Caenorhabditis elegans ndub-6 NADH dehydrogenase [ubiquinone] 1 beta subcomplex subunit 6

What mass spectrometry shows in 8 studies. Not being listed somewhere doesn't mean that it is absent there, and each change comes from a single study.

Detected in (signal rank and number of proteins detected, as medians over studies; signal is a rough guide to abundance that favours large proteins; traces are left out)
intestine | no. 490 of 2200 (1 study)
whole organism | no. 1200 of 5100 (3 studies, 840 to 1700)
whole animal | no. 1200 of 4700 (2 studies, 500 to 1900)
L4 larva | no. 790 of 1700 (1 study)

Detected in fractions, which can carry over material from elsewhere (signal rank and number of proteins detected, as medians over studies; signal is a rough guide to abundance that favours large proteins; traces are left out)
whole animal, polysomes | no. 240 of 2900 (1 study)
whole animal, insoluble fraction | no. 400 of 3900 (1 study)